# gnpnat1 (Glucosamine 6-phosphate N-acetyltransferase), Danio rerio

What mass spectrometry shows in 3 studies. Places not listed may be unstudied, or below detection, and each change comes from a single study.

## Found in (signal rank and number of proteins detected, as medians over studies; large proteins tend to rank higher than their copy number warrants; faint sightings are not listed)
- PAC2 cells — no. 1700 of 6400 (1 study)
- liver — no. 3000 of 5200 (1 study)
- larval trunk — no. 4500 of 6800 (1 study)

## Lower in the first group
- day 28 (late stationary phase) vs day 4 (early exponential phase) [zebrafish PAC2 embryonic cell line cultured cells]: 2x (n=3)
- day 18 (early stationary phase) vs day 7 (mid-exponential phase) [zebrafish PAC2 embryonic cell line cultured cells]: 1.9x (n=3)